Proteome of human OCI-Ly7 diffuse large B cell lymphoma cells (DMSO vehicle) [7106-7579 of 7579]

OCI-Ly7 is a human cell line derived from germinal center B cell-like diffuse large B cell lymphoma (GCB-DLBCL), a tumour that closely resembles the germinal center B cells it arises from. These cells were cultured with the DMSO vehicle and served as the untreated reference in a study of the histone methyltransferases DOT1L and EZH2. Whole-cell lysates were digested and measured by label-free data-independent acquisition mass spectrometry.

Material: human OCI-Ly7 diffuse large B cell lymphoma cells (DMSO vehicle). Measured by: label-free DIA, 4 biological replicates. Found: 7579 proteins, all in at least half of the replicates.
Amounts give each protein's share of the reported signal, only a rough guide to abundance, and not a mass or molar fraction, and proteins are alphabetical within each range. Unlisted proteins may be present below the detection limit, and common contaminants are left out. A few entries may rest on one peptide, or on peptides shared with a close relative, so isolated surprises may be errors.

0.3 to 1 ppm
- ABCC4
- ABHD4
- ACACB
- ACKR3
- ACVR1B
- AFF1
- AFG1L
- ALKBH6
- AMMECR1L
- ANGEL1
- ANO10
- APPBP2
- ARHGEF12
- ARHGEF3
- ARMC7
- ASB7
- ATF6
- BCAR1
- BDP1
- BICRAL
- CCDC138
- CCNF
- CCNQ
- CCT6B
- CD99L2
- CDC42BPG
- CDK11A
- CDR2
- CHSY1
- CLK4
- COQ2
- COX10
- CTC1
- D2HGDH
- DCLRE1B
- DCUN1D3
- DHDDS
- DLG2
- DLGAP4
- DOP1A
- EXOC6B
- F13A1
- FAM171A2
- FAM78A
- FBLN1
- FBXW9
- FHIP2B
- FMNL3
- GBA2
- GFOD2
- GLCE
- GPATCH2L
- GPSM2
- GRIK3
- GTF2IRD1
- GTF3C6
- GXYLT1
- HOXC6
- IER3IP1
- IMMP1L
- INO80D
- IQCD
- ITPKC
- KCTD2
- KLHL12
- KPTN
- LCMT2
- LEPROTL1
- LILRB1
- LRIF1
- LYSMD1
- MACC1
- MBTPS1
- METTL25
- MIER2
- MRI1
- MRPL52
- MSANTD4
- MTFR1
- MYC
- NAGLU
- NET1
- NEURL1
- NPIPB5/NPIPB4/NPIPB12/…
- PAAT
- PARD6A
- PARP12
- PCDHB14/PCDHB16/PCDHB2/…
- PDSS1
- PDZRN4
- PEX2
- PHLPP1
- PLAGL2
- PLEKHM1
- PNRC2
- POLQ
- PPIP5K1
- PPP1R3F
- PPP2R5B
- Q6ZSR9 (Uncharacterized protein FLJ45252)
- QPCT
- RAB12
- RAPGEF5
- RBKS
- RELT
- RGL2
- RHBDD3
- RITA1
- RNF5
- RREB1
- RSAD1
- RTEL1
- RTKN2
- RWDD2B
- S1PR2
- S1PR4
- SELL
- SENP8
- SERAC1
- SETD1B
- SGMS1
- SIGLEC10
- SLF1
- SMIM7
- SMURF1
- SNX10
- SNX19
- SPIB
- SPRTN
- SREBF1
- SSBP3
- STK11
- STN1
- STOML1
- SUPT3H
- SYNGR1
- SYTL1
- TAF1D
- TAFAZZIN
- TECPR1
- TEDC2
- TENT5C
- TESC
- THAP4
- THBS4/COMP
- TICRR
- TIMM10B
- TMC8
- TMEM101
- TMEM120A
- TMEM179B
- TMEM62
- TP53INP1
- TRIM13
- TRIM34
- TRIP10
- TULP3
- UQCC3
- WHAMM
- WHR1
- WIPF2
- ZBTB14
- ZBTB24
- ZC3H3
- ZCCHC4
- ZDHHC18
- ZFAND5
- ZFP1
- ZFP36L1
- ZNF263
- ZNF317
- ZNF397
- ZNF580
- ZNF90
- ZSCAN21
- ZUP1

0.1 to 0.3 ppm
- ABCD1
- ACSM3
- ADAM28
- ADIPOR1
- ANXA1
- APH1A
- ARHGAP31
- ARL16
- ARMC5
- ATXN7
- AUH
- BEND4
- BLTP3B
- BRAF
- BRWD3
- BTN3A2
- C12orf60
- C19orf12
- C8orf76/ZHX1-C8orf76
- CAPN15
- CCDC34
- CDK10
- CEP68
- CHCHD4
- CLDN23
- CLSTN1
- COQ3
- CPAP
- CRAMP1
- CREB5
- CRTC3
- CRYBB1
- CYBB
- CYTH4
- DCAF6
- DEAF1
- DHRS2
- DMAC1
- DOK1
- DPF1
- DSTYK
- EEIG2
- EFNB1
- ELAC1
- EME1
- ENO3
- ENPP3
- ENPP5
- EVI5
- FAAP100
- FAM117A
- FAM200C
- FAM83G
- FBXL17
- FBXL20
- FBXL3
- FBXW5
- FGD6
- FLYWCH1
- FRMPD3
- GDPD1
- GINM1
- GLIPR1
- GOLGA8F/GOLGA8G
- GPR15
- GPSM3
- GPX3
- H2BC15
- HDAC8
- HMGXB3
- HYLS1
- IFT140
- IGF1R
- INSIG2
- IPP
- IRF5
- JOSD1
- KAT6B
- KATNBL1
- KCTD7
- KLHL14
- KLHL20
- KLHL24
- LGALS7
- MARCHF7
- MBD6
- MEX3B
- MOB1A
- MRPL36
- MSANTD7
- MT-ND3
- MTBP
- MTMR10
- MVB12A
- MX1
- N4BP2L2
- NAA11
- NAT9
- NDEL1
- NEIL3
- NEK2
- NEK4
- NFKBIL1
- NME3
- OGFOD2
- OGFRL1
- ORAI2
- OTUD3
- P2RX4
- PALLD
- PALS1
- PDP2
- PDZRN3
- PIAS2/PIAS3
- PIK3IP1
- PIM2
- PKIG
- PLEKHA1
- PLXNA1
- PMAIP1
- PPM1D
- PPP1R3E
- PPP2R3C
- PPRC1
- PRF1
- PRKCE
- PRR15L
- PTEN
- PTPN18
- R3HDM2
- REX1BD
- REXO5
- RIC1
- RNF19B
- RSPRY1
- SERPINF1
- SH3BP5
- SIPA1L3
- SKAP2
- SLC25A36
- SLC25A43
- SLC67A1
- SLC7A7
- SLITRK5/SLITRK6
- SMIM11
- SOX12
- SPATA2
- SPATA33
- SSBP4
- STK33
- SUMF1
- SYNGR3
- TBC1D8B
- TCAF1
- TDRD7
- TFE3
- TMBIM1
- TMC6
- TMCC1
- TMEM115
- TOR2A
- UBE2L5
- UBXN2A
- UMAD1
- URGCP
- USB1
- USP25
- WASL
- ZDHHC9
- ZEB2
- ZNF219
- ZNF274/ZNF808/ZNF611/…
- ZNF808
- ZNF827
- ZNF845/ZNF525
- ZNF85/ZNF92
- ZSCAN26
- ZSCAN5A
- ZSWIM1

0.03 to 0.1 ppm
- ACTR3B
- ARHGAP44
- ARHGEF39
- ARL13B
- ARL17A
- ASL
- B3GNTL1
- BACH1
- BCLAF3
- C1orf43
- CCSER2
- CD27
- CMTR2
- COQ10B/COQ10A
- CSNK1G2
- DGKH
- DMWD
- E2F7
- EID1
- ELK1
- FAAH
- FAHD2B
- FAM219A
- FANCE
- FYB1
- FZD2/FZD7
- GJC1
- GKAP1
- GMCL1
- GNB5
- GPR180
- HARBI1
- HGSNAT
- ICOSLG
- ID2
- IFITM2/IFITM1/IFITM3
- IFT57
- IL12RB1
- INPP5F
- KLHL15
- KSR1
- LCOR
- LEFTY2/LEFTY1
- MAN2C1
- MREG
- MX2
- NUDT14
- PALB2
- PANK1
- PIDD1
- PIP5K1B
- PPP1R13B
- PPP1R3D
- PRIMPOL
- PRKAR2A
- PROSER3
- PRXL2B
- RCBTB1
- RGCC
- SH3BP5L
- SLC15A3
- SLC29A3
- SLC9B2
- SNX18
- SNX22
- STX2
- TMUB2
- TNFRSF13B
- TOB2
- TOPORS
- TPK1
- TRIM8
- TSPAN4
- UBXN8
- UXS1
- XBP1
- ZBED3
- ZBTB39
- ZDHHC12
- ZFAND2B
- ZHX1
- ZMYM5
- ZMYM6
- ZNF124
- ZNF3
- ZNF395
- ZNF526
- ZNF653
- ZNF696
- ZNF770
- ZNF888/ZNF701
- ZSCAN29

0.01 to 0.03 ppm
- C12orf57
- C22orf39
- CEP295
- COBLL1
- ELAPOR1
- ENTR1
- GRAMD1A
- GUCD1
- MAST2/MAST1/MAST4
- OTUD7B
- PJA1
- PPP1R15B
- ST8SIA4
- TAB3
- TRPS1
- TXLNB
- UBA7
- ZFYVE21
- ZMAT3
- ZNF142
- ZNF385A
- ZNF688
- ZNF711

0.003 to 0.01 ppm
- ADAM9
- PIGP
- SPRED2
- SULT1A2/SULT1A1